RNA-bound proteome of cultured human osteoblasts: UV-crosslinked versus non-crosslinked RNA interactome capture

Commercially sourced human osteoblasts were irradiated with 254 nm UV light, which covalently links proteins to the RNA they touch, or left unirradiated as a background control. Polyadenylated RNA was pulled down with LNA oligo(dT)-coupled beads under denaturing conditions (enhanced RNA interactome capture, eRIC), and the bound proteins were released by RNase digestion and quantified with TMT labelling. Proteins recovered more after crosslinking are taken to be direct RNA binders.

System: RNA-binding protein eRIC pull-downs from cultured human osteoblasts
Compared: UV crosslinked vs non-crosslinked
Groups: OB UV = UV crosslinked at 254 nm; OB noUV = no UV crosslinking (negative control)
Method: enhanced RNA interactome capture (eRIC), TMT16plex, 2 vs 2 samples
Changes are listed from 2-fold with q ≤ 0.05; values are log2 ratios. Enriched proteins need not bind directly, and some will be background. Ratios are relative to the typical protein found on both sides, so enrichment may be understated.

Of 591 proteins compared, 16 were enriched.

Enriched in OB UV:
Splicing factor U2AF 65 kDa subunit (U2AF2): +3.0, 2/2 agree, q=0.04; Splicing factor 3A subunit 3 (SF3A3): +2.6, 2/2 agree, q=0.04; mRNA cap guanine-N(7) methyltransferase (RNMT): +2.6, 2/2 agree, q=0.04; HCG2043421, isoform CRA_c (RBPMS): +2.1, 2/2 agree, q=0.04; Cold-inducible RNA-binding protein (CIRBP): +2.1, 2/2 agree, q=0.04; Heterogeneous nuclear ribonucleoprotein D0 (HNRNPD): +2.0, 2/2 agree, q=0.04; RNA-binding protein 14 (RBM14): +2.0, 2/2 agree, q=0.04; RNA-binding motif, single-stranded-interacting protein 2 (RBMS2): +2.0, 2/2 agree, q=0.04; ATP-dependent RNA helicase DDX3Y (DDX3Y): +1.9, 2/2 agree, q=0.04.
Heterogeneous nuclear ribonucleoprotein R (HNRNPR): +1.9, 2/2 agree, q=0.04; Heterogeneous nuclear ribonucleoprotein H2 (HNRNPH2): +1.9, 2/2 agree, q=0.04; CUGBP Elav-like family member 2 (CELF2): +1.8, 2/2 agree, q=0.04; High density lipoprotein binding protein (Vigilin), isoform CRA_a (HDLBP): +1.8, 2/2 agree, q=0.04; Interleukin enhancer-binding factor 2 (ILF2): +1.8, 2/2 agree, q=0.04; Heterogeneous nuclear ribonucleoprotein U-like protein 1 (HNRNPUL1): +1.7, 2/2 agree, q=0.04; Far upstream element-binding protein 3 (FUBP3): +1.4, 2/2 agree, q=0.05.

The proteins enriched by crosslinking are classic mRNA-binding factors, including the splicing factors U2AF2 and SF3A3, several hnRNPs (D, R, H2, UL1), CIRBP, RBM14 and the cap methyltransferase RNMT. DDX3Y is encoded on the Y chromosome, which indicates that the osteoblast donor was male. The two replicates are repeat cultures of the same commercial cells, so they do not capture donor-to-donor variation.